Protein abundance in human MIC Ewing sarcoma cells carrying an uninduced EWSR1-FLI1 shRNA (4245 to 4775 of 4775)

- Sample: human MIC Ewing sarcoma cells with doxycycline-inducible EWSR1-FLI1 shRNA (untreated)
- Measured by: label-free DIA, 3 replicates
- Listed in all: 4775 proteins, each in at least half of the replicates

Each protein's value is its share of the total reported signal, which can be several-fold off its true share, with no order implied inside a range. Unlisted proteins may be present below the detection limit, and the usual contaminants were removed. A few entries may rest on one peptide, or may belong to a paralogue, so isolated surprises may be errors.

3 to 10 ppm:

| Symbol | Protein name |
| --- | --- |
| ABCB8 | Mitochondrial potassium channel ATP-binding subunit |
| ABCC9 | ATP-binding cassette sub-family C member 9 |
| ABHD3 | Phospholipase ABHD3 |
| ACTR5 | Actin-related protein 5 |
| ALAD | Delta-aminolevulinic acid dehydratase |
| ANAPC5 | Anaphase-promoting complex subunit 5 |
| ANGEL2 | Protein angel homolog 2 |
| ANKRD28 | Serine/threonine-protein phosphatase 6 regulatory ankyrin repeat subunit A |
| ARG1 | Arginase-1 |
| ARG2 | Arginase-2, mitochondrial |
| ARHGAP12 | Rho GTPase-activating protein 12 |
| ATE1 | Arginyl-tRNA--protein transferase 1 |
| ATF7 | Cyclic AMP-dependent transcription factor ATF-7 |
| ATG4C | Cysteine protease ATG4C |
| ATXN3 | Ataxin-3 |
| BCL2L1 | Bcl-2-like protein 1 |
| BSDC1 | BSD domain-containing protein 1 |
| C12orf57 | Protein C10 |
| C18orf21 | UPF0711 protein C18orf21 |
| C5orf22 | UPF0489 protein C5orf22 |
| CAAP1 | Caspase activity and apoptosis inhibitor 1 |
| CAMK2G | Calcium/calmodulin-dependent protein kinase type II subunit gamma |
| CAMK4 | Calcium/calmodulin-dependent protein kinase type IV |
| CARD19 | Caspase recruitment domain-containing protein 19 |
| CASP2 | Caspase-2 |
| CCDC117 | Coiled-coil domain-containing protein 117 |
| CCS | Copper chaperone for superoxide dismutase |
| CDC34 | Ubiquitin-conjugating enzyme E2 R1 |
| CLIC5 | Chloride intracellular channel protein 5 |
| CLMN | Calmin |
| CNPY4 | Protein canopy homolog 4 |
| COG3 | Conserved oligomeric Golgi complex subunit 3 |
| COMMD10 | COMM domain-containing protein 10 |
| COX15 | Heme A synthase COX15 |
| CTDP1 | RNA polymerase II subunit A C-terminal domain phosphatase |
| CXXC1 | CXXC-type zinc finger protein 1 |
| CYTH1 | Cytohesin-1 |
| DCAF8 | DDB1- and CUL4-associated factor 8 |
| DEF6 | Differentially expressed in FDCP 6 homolog |
| DENND6A | Protein DENND6A |
| DGKA | Diacylglycerol kinase alpha |
| DNASE1L1 | Deoxyribonuclease-1-like 1 |
| DOLPP1 | Dolichyldiphosphatase 1 |
| DPF3 | Zinc finger protein DPF3 |
| DPY19L1 | Protein C-mannosyl-transferase DPY19L1 |
| DSCC1 | Sister chromatid cohesion protein DCC1 |
| EP300 | Histone acetyltransferase p300 |
| EPHB2 | Ephrin type-B receptor 2 |
| ERCC3 | General transcription and DNA repair factor IIH helicase/translocase subunit XPB |
| FAHD2A | Oxaloacetate tautomerase FAHD2A, mitochondrial |
| FAM111B | Serine protease FAM111B |
| FAM20A | Pseudokinase FAM20A |
| FHIP2A | FHF complex subunit HOOK interacting protein 2A |
| FRAS1 | Extracellular matrix organizing protein FRAS1 |
| GBP3 | Guanylate-binding protein 3 |
| GINS3 | DNA replication complex GINS protein PSF3 |
| GLRX5 | Glutaredoxin-related protein 5, mitochondrial |
| GMPR | GMP reductase 1 |
| GNAS | Guanine nucleotide-binding protein G(s) subunit alpha isoforms XLas |
| GNAZ | Guanine nucleotide-binding protein G(z) subunit alpha |
| GPRIN1 | G protein-regulated inducer of neurite outgrowth 1 |
| GSTA2 | Glutathione S-transferase A2 |
| GTF2A2 | Transcription initiation factor IIA subunit 2 |
| HACD2 | Very-long-chain (3R)-3-hydroxyacyl-CoA dehydratase 2 |
| HAGH | Hydroxyacylglutathione hydrolase, mitochondrial |
| HAUS4 | HAUS augmin-like complex subunit 4 |
| HELZ2 | 3'-5' exoribonuclease HELZ2 |
| HIKESHI | Protein Hikeshi |
| HIRIP3 | HIRA-interacting protein 3 |
| HOXB13 | Homeobox protein Hox-B13 |
| ICMT | Protein-S-isoprenylcysteine O-methyltransferase |
| INA | Alpha-internexin |
| INTS10 | Integrator complex subunit 10 |
| INTS12 | Integrator complex subunit 12 |
| IQCA1L | IQ and AAA domain-containing protein 1-like |
| IREB2 | Iron-responsive element-binding protein 2 |
| IVNS1ABP | Influenza virus NS1A-binding protein |
| KATNA1 | Katanin p60 ATPase-containing subunit A1 |
| KATNAL1 | Katanin p60 ATPase-containing subunit A-like 1 |
| KDELR1 | ER lumen protein-retaining receptor 1 |
| KIAA1143 | Uncharacterized protein KIAA1143 |
| KIFAP3 | Kinesin-associated protein 3 |
| KRAS | GTPase KRas |
| KRT19 | Keratin, type I cytoskeletal 19 |
| KYAT1 | Kynurenine--oxoglutarate transaminase 1 |
| LDLR | Low-density lipoprotein receptor |
| LGMN | Legumain |
| LIN9 | Protein lin-9 homolog |
| LLGL2 | LLGL scribble cell polarity complex component 2 |
| LLPH | Protein LLP homolog |
| LTBR | Tumor necrosis factor receptor superfamily member 3 |
| LXN | Latexin |
| MARS2 | Methionine--tRNA ligase, mitochondrial |
| MCFD2 | Multiple coagulation factor deficiency protein 2 |
| MIB2 | E3 ubiquitin-protein ligase MIB2 |
| MINK1 | Misshapen-like kinase 1 |
| MKRN2 | E3 ubiquitin-protein ligase makorin-2 |
| MMAB | Corrinoid adenosyltransferase MMAB |
| MPC2 | Mitochondrial pyruvate carrier 2 |
| MPHOSPH8 | M-phase phosphoprotein 8 |
| MPV17 | Mitochondrial inner membrane protein Mpv17 |
| MRPL54 | Large ribosomal subunit protein mL54 |
| MRPL57 | Large ribosomal subunit protein mL63 |
| MRTFB | Myocardin-related transcription factor B |
| MSMO1 | Methylsterol monooxygenase 1 |
| MT-ATP8 | ATP synthase F(0) complex subunit 8 |
| MTERF3 | Transcription termination factor 3, mitochondrial |
| MTFR1L | Mitochondrial fission regulator 1-like |
| MVB12A | Multivesicular body subunit 12A |
| MYADM | Myeloid-associated differentiation marker |
| MYO10 | Unconventional myosin-X |
| NACA4P | Putative nascent polypeptide-associated complex subunit alpha-like protein |
| NAT14 | Probable N-acetyltransferase 14 |
| NCOA3 | Nuclear receptor coactivator 3 |
| NDUFAF2 | NADH dehydrogenase [ubiquinone] 1 alpha subcomplex assembly factor 2 |
| NDUFB1 | NADH dehydrogenase [ubiquinone] 1 beta subcomplex subunit 1 |
| NEU1 | Sialidase-1 |
| NFIX | Nuclear factor 1 X-type |
| NISCH | Nischarin |
| NKAP | NF-kappa-B-activating protein |
| NOMO1 | BOS complex subunit NOMO1 |
| OARD1 | ADP-ribose glycohydrolase OARD1 |
| PANK2 | Pantothenate kinase 2, mitochondrial |
| PCCB | Propionyl-CoA carboxylase beta chain, mitochondrial |
| PCYOX1L | Prenylcysteine oxidase 1-like |
| PEX11B | Peroxisomal membrane protein 11B |
| PHKB | Phosphorylase b kinase regulatory subunit beta |
| PI4KB | Phosphatidylinositol 4-kinase beta |
| PJA2 | E3 ubiquitin-protein ligase Praja-2 |
| PLSCR1 | Phospholipid scramblase 1 |
| PMS1 | PMS1 protein homolog 1 |
| PODXL2 | Podocalyxin-like protein 2 |
| POGK | Pogo transposable element with KRAB domain |
| POMGNT2 | Protein O-linked-mannose beta-1,4-N-acetylglucosaminyltransferase 2 |
| PPP1R12C | Protein phosphatase 1 regulatory subunit 12C |
| PRAMEF12 | PRAME family member 12 |
| PRMT7 | Protein arginine N-methyltransferase 7 |
| PRND | Prion-like protein doppel |
| PTP4A2 | Protein tyrosine phosphatase type IVA 2 |
| RAB3D | Ras-related protein Rab-3D |
| RAI1 | Retinoic acid-induced protein 1 |
| REXO4 | RNA exonuclease 4 |
| RPS6KA4 | Ribosomal protein S6 kinase alpha-4 |
| RRAGA | Ras-related GTP-binding protein A |
| RREB1 | Ras-responsive element-binding protein 1 |
| RRP8 | Ribosomal RNA-processing protein 8 |
| RTL8C | Retrotransposon Gag-like protein 8C |
| RYBP | RING1 and YY1-binding protein |
| SBNO1 | Protein strawberry notch homolog 1 |
| SCAI | Protein SCAI |
| SCRN3 | Secernin-3 |
| SETMAR | Histone-lysine N-methyltransferase SETMAR |
| SKP2 | S-phase kinase-associated protein 2 |
| SLAIN2 | SLAIN motif-containing protein 2 |
| SLC18B1 | MFS-type transporter SLC18B1 |
| SLC35E1 | Solute carrier family 35 member E1 |
| SLC43A2 | Large neutral amino acids transporter small subunit 4 |
| SLU7 | Pre-mRNA-splicing factor SLU7 |
| SMPD1 | Sphingomyelin phosphodiesterase |
| SPATA13 | Spermatogenesis-associated protein 13 |
| STK26 | Serine/threonine-protein kinase 26 |
| SV2A | Synaptic vesicle glycoprotein 2A |
| SYP | Synaptophysin |
| TACC1 | Transforming acidic coiled-coil-containing protein 1 |
| TANGO2 | Transport and Golgi organization protein 2 homolog |
| TCP11L1 | T-complex protein 11-like protein 1 |
| TDP2 | Tyrosyl-DNA phosphodiesterase 2 |
| THSD4 | Thrombospondin type-1 domain-containing protein 4 |
| TMEM256 | Transmembrane protein 256 |
| TMEM263 | Transmembrane protein 263 |
| TNFAIP8 | Tumor necrosis factor alpha-induced protein 8 |
| TPST1 | Protein-tyrosine sulfotransferase 1 |
| TTC38 | Tetratricopeptide repeat protein 38 |
| UBE2D2 | Ubiquitin-conjugating enzyme E2 D2 |
| UBE2E3 | Ubiquitin-conjugating enzyme E2 E3 |
| UQCRH | Cytochrome b-c1 complex subunit 6, mitochondrial |
| URM1 | Ubiquitin-related modifier 1 |
| USP28 | Ubiquitin carboxyl-terminal hydrolase 28 |
| USP3 | Ubiquitin carboxyl-terminal hydrolase 3 |
| UTP23 | rRNA-processing protein UTP23 homolog |
| UXS1 | UDP-glucuronic acid decarboxylase 1 |
| VPS33A | Vacuolar protein sorting-associated protein 33A |
| VPS37B | Vacuolar protein sorting-associated protein 37B |
| WASHC2C | WASH complex subunit 2C |
| WDR13 | WD repeat-containing protein 13 |
| WDR7 | WD repeat-containing protein 7 |
| ZBTB8OS | Protein archease |
| ZC3H8 | Zinc finger CCCH domain-containing protein 8 |
| ZFPL1 | Zinc finger protein-like 1 |
| ZNF219 | Zinc finger protein 219 |
| ZNF292 | Zinc finger protein 292 |
| ZNF318 | Zinc finger protein 318 |
| ZNF451 | E3 SUMO-protein ligase ZNF451 |
| ZNF687 | Zinc finger protein 687 |

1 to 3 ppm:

| Gene | Protein name |
| --- | --- |
| A1CF | APOBEC1 complementation factor |
| ABL2 | Tyrosine-protein kinase ABL2 |
| ABT1 | Activator of basal transcription 1 |
| ACACB | Acetyl-CoA carboxylase 2 |
| ACSF3 | Malonate--CoA ligase ACSF3, mitochondrial |
| ADAP2 | Arf-GAP with dual PH domain-containing protein 2 |
| ADGRA3 | Adhesion G protein-coupled receptor A3 |
| AFF4 | AF4/FMR2 family member 4 |
| AGPAT4 | 1-acyl-sn-glycerol-3-phosphate acyltransferase delta |
| ALKBH5 | RNA demethylase ALKBH5 |
| ARHGEF15 | Rho guanine nucleotide exchange factor 15 |
| ARHGEF6 | Rho guanine nucleotide exchange factor 6 |
| ARK2N | Protein ARK2N |
| ATP5MJ | ATP synthase F(0) complex subunit j, mitochondrial |
| BACE2 | Beta-secretase 2 |
| BCKDK | Branched-chain alpha-ketoacid dehydrogenase kinase |
| BMI1 | Polycomb complex protein BMI-1 |
| BNIP2 | BCL2/adenovirus E1B 19 kDa protein-interacting protein 2 |
| BUB1B | Mitotic checkpoint serine/threonine-protein kinase BUB1 beta |
| C19orf53 | Leydig cell tumor 10 kDa protein homolog |
| C1QTNF3 | Complement C1q tumor necrosis factor-related protein 3 |
| C2orf76 | UPF0538 protein C2orf76 |
| CASP6 | Caspase-6 |
| CD9 | CD9 antigen |
| CDCA5 | Sororin |
| CDK3 | Cyclin-dependent kinase 3 |
| CGREF1 | Cell growth regulator with EF hand domain protein 1 |
| CHEK1 | Serine/threonine-protein kinase Chk1 |
| CIAO2A | Cytosolic iron-sulfur assembly component 2A |
| CLEC14A | C-type lectin domain family 14 member A |
| CLIC2 | Chloride intracellular channel protein 2 |
| CLN3 | Battenin |
| CMTM6 | CKLF-like MARVEL transmembrane domain-containing protein 6 |
| COQ7 | NADPH-dependent 3-demethoxyubiquinone 3-hydroxylase, mitochondrial |
| CORO1A | Coronin-1A |
| CPB2 | Carboxypeptidase B2 |
| CREBBP | CREB-binding protein |
| CREG1 | Protein CREG1 |
| DAPK1 | Death-associated protein kinase 1 |
| DBI | Acyl-CoA-binding protein |
| DHODH | Dihydroorotate dehydrogenase (quinone), mitochondrial |
| DNAJC1 | DnaJ homolog subfamily C member 1 |
| DNAJC17 | DnaJ homolog subfamily C member 17 |
| DNASE2 | Deoxyribonuclease-2-alpha |
| DOP1B | Protein DOP1B |
| DPP8 | Dipeptidyl peptidase 8 |
| DVL2 | Segment polarity protein dishevelled homolog DVL-2 |
| EDEM3 | ER degradation-enhancing alpha-mannosidase-like protein 3 |
| ELP6 | Elongator complex protein 6 |
| EMP3 | Epithelial membrane protein 3 |
| ENPP4 | Bis(5'-adenosyl)-triphosphatase ENPP4 |
| EPC1 | Enhancer of polycomb homolog 1 |
| EPN2 | Epsin-2 |
| ESS2 | Splicing factor ESS-2 homolog |
| EVC | EvC complex member EVC |
| EXTL3 | Exostosin-like 3 |
| FAM8A1 | Protein FAM8A1 |
| FAM98C | Protein FAM98C |
| FBXO21 | F-box only protein 21 |
| FBXO6 | F-box only protein 6 |
| FCSK | L-fucose kinase |
| FER | Tyrosine-protein kinase Fer |
| FIG4 | Polyphosphoinositide phosphatase |
| FOXP4 | Forkhead box protein P4 |
| FZD1 | Frizzled-1 |
| G6PC3 | Glucose-6-phosphatase 3 |
| GABARAPL1 | Gamma-aminobutyric acid receptor-associated protein-like 1 |
| GABPB1 | GA-binding protein subunit beta-1 |
| GDAP2 | Ganglioside-induced differentiation-associated protein 2 |
| GFRA2 | GDNF family receptor alpha-2 |
| GPALPP1 | GPALPP motifs-containing protein 1 |
| GTF2H4 | General transcription factor IIH subunit 4 |
| GTF3C2 | General transcription factor 3C polypeptide 2 |
| HGF | Hepatocyte growth factor |
| HNRNPA1L2 | Heterogeneous nuclear ribonucleoprotein A1-like 2 |
| IFT74 | Intraflagellar transport protein 74 homolog |
| IGFBP2 | Insulin-like growth factor-binding protein 2 |
| IL16 | Pro-interleukin-16 |
| INO80 | Chromatin-remodeling ATPase INO80 |
| INTS5 | Integrator complex subunit 5 |
| IRS1 | Insulin receptor substrate 1 |
| ISCA1 | Iron-sulfur cluster assembly 1 homolog, mitochondrial |
| JCHAIN | Immunoglobulin J chain |
| KCNA2 | Potassium voltage-gated channel subfamily A member 2 |
| KCT2 | Keratinocyte-associated transmembrane protein 2 |
| KCTD15 | BTB/POZ domain-containing protein KCTD15 |
| KGD4 | Alpha-ketoglutarate dehydrogenase component 4 |
| KIF13B | Kinesin-like protein KIF13B |
| KIN | DNA/RNA-binding protein KIN17 |
| KLF16 | Krueppel-like factor 16 |
| LDLRAP1 | Low density lipoprotein receptor adapter protein 1 |
| LEPROTL1 | Leptin receptor overlapping transcript-like 1 |
| LHPP | Phospholysine phosphohistidine inorganic pyrophosphate phosphatase |
| LIMD1 | LIM domain-containing protein 1 |
| LIMD2 | LIM domain-containing protein 2 |
| LIMS1 | LIM and senescent cell antigen-like-containing domain protein 1 |
| LPGAT1 | Acyl-CoA:lysophosphatidylglycerol acyltransferase 1 |
| MAD2L1BP | MAD2L1-binding protein |
| MALSU1 | Mitochondrial assembly of ribosomal large subunit protein 1 |
| MAP4K5 | Mitogen-activated protein kinase kinase kinase kinase 5 |
| MAPRE2 | Microtubule-associated protein RP/EB family member 2 |
| MASTL | Serine/threonine-protein kinase greatwall |
| MED4 | Mediator of RNA polymerase II transcription subunit 4 |
| MFSD10 | Major facilitator superfamily domain-containing protein 10 |
| MGAM2 | Probable maltase-glucoamylase 2 |
| MICOS10 | MICOS complex subunit MIC10 |
| MIF4GD | MIF4G domain-containing protein |
| MLST8 | Target of rapamycin complex subunit LST8 |
| MPHOSPH6 | M-phase phosphoprotein 6 |
| MRFAP1 | MORF4 family-associated protein 1 |
| MRPL51 | Large ribosomal subunit protein mL51 |
| MT-CO3 | Cytochrome c oxidase subunit 3 |
| MT-ND2 | NADH-ubiquinone oxidoreductase chain 2 |
| MT-ND6 | NADH-ubiquinone oxidoreductase chain 6 |
| MTSS2 | Protein MTSS 2 |
| MYH7 | Myosin-7 |
| MYO9A | Unconventional myosin-IXa |
| NAF1 | H/ACA ribonucleoprotein complex non-core subunit NAF1 |
| NDUFS4 | NADH dehydrogenase [ubiquinone] iron-sulfur protein 4, mitochondrial |
| NEPRO | Nucleolus and neural progenitor protein |
| NFIA | Nuclear factor 1 A-type |
| NLGN4X | Neuroligin-4, X-linked |
| NOS3 | Nitric oxide synthase 3 |
| NOTCH2 | Neurogenic locus notch homolog protein 2 |
| NOVA2 | RNA-binding protein Nova-2 |
| NSMAF | Protein FAN |
| NXT2 | NTF2-related export protein 2 |
| ORMDL1 | ORM1-like protein 1 |
| PHF20L1 | PHD finger protein 20-like protein 1 |
| PHYKPL | 5-phosphohydroxy-L-lysine phospho-lyase |
| PIAS1 | E3 SUMO-protein ligase PIAS1 |
| PIK3C2B | Phosphatidylinositol 4-phosphate 3-kinase C2 domain-containing subunit beta |
| PKP2 | Plakophilin-2 |
| PLEK | Pleckstrin |
| PLXDC2 | Plexin domain-containing protein 2 |
| POLR2K | DNA-directed RNA polymerases I, II, and III subunit RPABC4 |
| POLR2L | DNA-directed RNA polymerases I, II, and III subunit RPABC5 |
| PPP1R2 | Protein phosphatase inhibitor 2 |
| PRKD3 | Serine/threonine-protein kinase D3 |
| PRPF18 | Pre-mRNA-splicing factor 18 |
| PURA | Transcriptional activator protein Pur-alpha |
| QRSL1 | Glutamyl-tRNA(Gln) amidotransferase subunit A, mitochondrial |
| RAB22A | Ras-related protein Rab-22A |
| RAB33B | Ras-related protein Rab-33B |
| RBL1 | Retinoblastoma-like protein 1 |
| RBL2 | Retinoblastoma-like protein 2 |
| RC3H1 | Roquin-1 |
| RETREG3 | Reticulophagy regulator 3 |
| RICTOR | Rapamycin-insensitive companion of mTOR |
| RLF | Zinc finger protein Rlf |
| RNASEH2C | Ribonuclease H2 subunit C |
| RNF214 | RING finger protein 214 |
| RRAGB | Ras-related GTP-binding protein B |
| RRAGC | Ras-related GTP-binding protein C |
| RRM2B | Ribonucleoside-diphosphate reductase subunit M2 B |
| S100A16 | Protein S100-A16 |
| SALL2 | Sal-like protein 2 |
| SCARF2 | Scavenger receptor class F member 2 |
| SCPEP1 | Retinoid-inducible serine carboxypeptidase |
| SCUBE3 | Signal peptide, CUB and EGF-like domain-containing protein 3 |
| SEMA4C | Semaphorin-4C |
| SERPINB8 | Serpin B8 |
| SETD7 | Histone-lysine N-methyltransferase SETD7 |
| SETDB1 | Histone-lysine N-methyltransferase SETDB1 |
| SEZ6L2 | Seizure 6-like protein 2 |
| SH3BGRL2 | SH3 domain-binding glutamic acid-rich-like protein 2 |
| SH3BGRL3 | SH3 domain-binding glutamic acid-rich-like protein 3 |
| SHANK2 | SH3 and multiple ankyrin repeat domains protein 2 |
| SHROOM2 | Protein Shroom2 |
| SLC1A3 | Excitatory amino acid transporter 1 |
| SLC35B1 | Solute carrier family 35 member B1 |
| SLC43A3 | Equilibrative nucleobase transporter 1 |
| SLC44A1 | Choline transporter-like protein 1 |
| SLC49A4 | Solute carrier family 49 member 4 |
| SMAD2 | Mothers against decapentaplegic homolog 2 |
| SMAD5 | Mothers against decapentaplegic homolog 5 |
| SNIP1 | Smad nuclear-interacting protein 1 |
| SOS1 | Son of sevenless homolog 1 |
| SP3 | Transcription factor Sp3 |
| SSBP3 | Single-stranded DNA-binding protein 3 |
| STAG2 | Cohesin subunit SA-2 |
| STARD7 | StAR-related lipid transfer protein 7, mitochondrial |
| STARD9 | StAR-related lipid transfer protein 9 |
| STRIP2 | Striatin-interacting protein 2 |
| SUMO3 | Small ubiquitin-related modifier 3 |
| SUPT3H | Transcription initiation protein SPT3 homolog |
| SYT15 | Synaptotagmin-15 |
| TAF10 | Transcription initiation factor TFIID subunit 10 |
| TAF2 | Transcription initiation factor TFIID subunit 2 |
| TARBP2 | RISC-loading complex subunit TARBP2 |
| TBPL1 | TATA box-binding protein-like 1 |
| TCEAL5 | Transcription elongation factor A protein-like 5 |
| THAP11 | THAP domain-containing protein 11 |
| THG1L | Probable tRNA(His) guanylyltransferase |
| TIMM13 | Mitochondrial import inner membrane translocase subunit Tim13 |
| TINF2 | TERF1-interacting nuclear factor 2 |
| TMED3 | Transmembrane emp24 domain-containing protein 3 |
| TMEM131 | Transmembrane protein 131 |
| TMEM132A | Transmembrane protein 132A |
| TMEM161A | Transmembrane protein 161A |
| TMEM164 | Transmembrane protein 164 |
| TMEM179B | Transmembrane protein 179B |
| TMEM222 | Transmembrane protein 222 |
| TMEM259 | Membralin |
| TMEM41A | Transmembrane protein 41A |
| TOP3A | DNA topoisomerase 3-alpha |
| TOR1B | Torsin-1B |
| TRAF2 | TNF receptor-associated factor 2 |
| TRIM21 | E3 ubiquitin-protein ligase TRIM21 |
| TRIM71 | E3 ubiquitin-protein ligase TRIM71 |
| TRIQK | Triple QxxK/R motif-containing protein |
| TRMT5 | tRNA (guanine(37)-N(1))-methyltransferase |
| TSPAN3 | Tetraspanin-3 |
| TSSC4 | U5 small nuclear ribonucleoprotein TSSC4 |
| TXN2 | Thioredoxin, mitochondrial |
| TYSND1 | Peroxisomal leader peptide-processing protease |
| UBE3B | Ubiquitin-protein ligase E3B |
| UBR3 | E3 ubiquitin-protein ligase UBR3 |
| UQCC6 | Ubiquinol-cytochrome c reductase complex assembly factor 6 |
| UQCR11 | Cytochrome b-c1 complex subunit 10 |
| USP33 | Ubiquitin carboxyl-terminal hydrolase 33 |
| USP54 | Ubiquitin carboxyl-terminal hydrolase 54 |
| VPS26C | Vacuolar protein sorting-associated protein 26C |
| YIPF3 | Protein YIPF3 |
| YIPF5 | Protein YIPF5 |
| ZMAT2 | Zinc finger matrin-type protein 2 |
| ZNF197 | Zinc finger protein 197 |
| ZNF217 | Zinc finger protein 217 |
| ZNF516 | Zinc finger protein 516 |
| ZNF579 | Zinc finger protein 579 |
| ZNF593 | Zinc finger protein 593 |
| ZNRD2 | Protein ZNRD2 |

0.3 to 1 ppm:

| Gene | Name |
| --- | --- |
| A1BG | Alpha-1B-glycoprotein |
| A2ML1 | Alpha-2-macroglobulin-like protein 1 |
| AKT3 | RAC-gamma serine/threonine-protein kinase |
| AMFR | E3 ubiquitin-protein ligase AMFR |
| ANO10 | Anoctamin-10 |
| ARMCX2 | Armadillo repeat-containing X-linked protein 2 |
| ARNT | Aryl hydrocarbon receptor nuclear translocator |
| ATG13 | Autophagy-related protein 13 |
| BAG4 | BAG family molecular chaperone regulator 4 |
| C4A | Complement C4-A |
| CCDC106 | Coiled-coil domain-containing protein 106 |
| CCDC8 | Coiled-coil domain-containing protein 8 |
| CCDC90B | Coiled-coil domain-containing protein 90B, mitochondrial |
| CD28 | T-cell-specific surface glycoprotein CD28 |
| CENPQ | Centromere protein Q |
| CERS1 | Ceramide synthase 1 |
| CETN3 | Centrin-3 |
| CHD9 | Chromodomain-helicase-DNA-binding protein 9 |
| CIZ1 | Cip1-interacting zinc finger protein |
| CNRIP1 | CB1 cannabinoid receptor-interacting protein 1 |
| CRTC3 | CREB-regulated transcription coactivator 3 |
| CST2 | Cystatin-SA |
| DAB1 | Disabled homolog 1 |
| DFFB | DNA fragmentation factor subunit beta |
| DHRS7 | Dehydrogenase/reductase SDR family member 7 |
| DMAC2L | ATP synthase subunit s, mitochondrial |
| DSC2 | Desmocollin-2 |
| DUS1L | tRNA-dihydrouridine(16/17) synthase [NAD(P)(+)]-like |
| EHBP1L1 | EH domain-binding protein 1-like protein 1 |
| EIF1 | Eukaryotic translation initiation factor 1 |
| ENDOG | Endonuclease G, mitochondrial |
| ETV6 | Transcription factor ETV6 |
| EVPL | Envoplakin |
| FAAP100 | Fanconi anemia core complex-associated protein 100 |
| FAM118A | Protein FAM118A |
| FAS | Tumor necrosis factor receptor superfamily member 6 |
| FOXJ3 | Forkhead box protein J3 |
| GABARAP | Gamma-aminobutyric acid receptor-associated protein |
| GLRX | Glutaredoxin-1 |
| GOSR1 | Golgi SNAP receptor complex member 1 |
| GXYLT1 | Glucoside xylosyltransferase 1 |
| GZMM | Granzyme M |
| HECTD4 | Probable E3 ubiquitin-protein ligase HECTD4 |
| HOXC11 | Homeobox protein Hox-C11 |
| IBTK | Inhibitor of Bruton tyrosine kinase |
| IFRD2 | Interferon-related developmental regulator 2 |
| KDELR2 | ER lumen protein-retaining receptor 2 |
| KIF3B | Kinesin-like protein KIF3B |
| LEPROT | Leptin receptor gene-related protein |
| LRCH2 | Leucine-rich repeat and calponin homology domain-containing protein 2 |
| MANBAL | Protein MANBAL |
| MAP1LC3A | Microtubule-associated protein 1 light chain 3 alpha |
| MAP2K3 | Dual specificity mitogen-activated protein kinase kinase 3 |
| MTFR2 | Mitochondrial fission regulator 2 |
| MYO19 | Unconventional myosin-XIX |
| NAA40 | N-alpha-acetyltransferase 40 |
| NDE1 | Nuclear distribution protein nudE homolog 1 |
| NFKBIA | NF-kappa-B inhibitor alpha |
| NTM | Neurotrimin |
| OIP5 | Protein Mis18-beta |
| PAX3 | Paired box protein Pax-3 |
| PI4K2B | Phosphatidylinositol 4-kinase type 2-beta |
| PIAS2 | E3 SUMO-protein ligase PIAS2 |
| PIP5K1A | Phosphatidylinositol 4-phosphate 5-kinase type-1 alpha |
| POC5 | Centrosomal protein POC5 |
| PRKAB2 | 5'-AMP-activated protein kinase subunit beta-2 |
| PSEN1 | Presenilin-1 |
| RGP1 | RAB6A-GEF complex partner protein 2 |
| RINT1 | RAD50-interacting protein 1 |
| RNPC3 | RNA-binding region-containing protein 3 |
| SBF2 | Myotubularin-related protein 13 |
| SLC39A9 | Zinc transporter ZIP9 |
| SMUG1 | Single-strand selective monofunctional uracil DNA glycosylase |
| SP100 | Nuclear autoantigen Sp-100 |
| ST6GALNAC1 | Alpha-N-acetylgalactosaminide alpha-2,6-sialyltransferase 1 |
| STUM | Protein stum homolog |
| TAF5L | TAF5-like RNA polymerase II p300/CBP-associated factor-associated factor 65 kDa subunit 5L |
| TLK1 | Serine/threonine-protein kinase tousled-like 1 |
| TMEM39A | Transmembrane protein 39A |
| TMEM50A | Transmembrane protein 50A |
| UBASH3B | Ubiquitin-associated and SH3 domain-containing protein B |
| ULK3 | Serine/threonine-protein kinase ULK3 |
| USP22 | Ubiquitin carboxyl-terminal hydrolase 22 |
| WNT5A | Protein Wnt-5a |
| ZFAND5 | AN1-type zinc finger protein 5 |
| ZNF346 | Zinc finger protein 346 |
| ZNF703 | Zinc finger protein 703 |
| ZNF710 | Zinc finger protein 710 |

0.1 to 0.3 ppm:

| Gene name | Protein |
| --- | --- |
| AMY1A | Alpha-amylase 1 |
| BAP1 | Ubiquitin carboxyl-terminal hydrolase BAP1 |
| BBS4 | BBSome complex member BBS4 |
| DENND3 | DENN domain-containing protein 3 |
| DNAL4 | Dynein axonemal light chain 4 |
| GIPC2 | PDZ domain-containing protein GIPC2 |
| GTF3A | Transcription factor IIIA |
| HAUS3 | HAUS augmin-like complex subunit 3 |
| HMGN2 | Non-histone chromosomal protein HMG-17 |
| KIF18B | Kinesin-like protein KIF18B |
| MAZ | Myc-associated zinc finger protein |
| SMIM11 | Small integral membrane protein 11 |
| TRAPPC6B | Trafficking protein particle complex subunit 6B |
| TYROBP | TYRO protein tyrosine kinase-binding protein |
| ZC2HC1A | Zinc finger C2HC domain-containing protein 1A |

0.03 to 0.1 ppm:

| Symbol | Description |
| --- | --- |
| DAP | Death-associated protein 1 |
| TCEAL2 | Transcription elongation factor A protein-like 2 |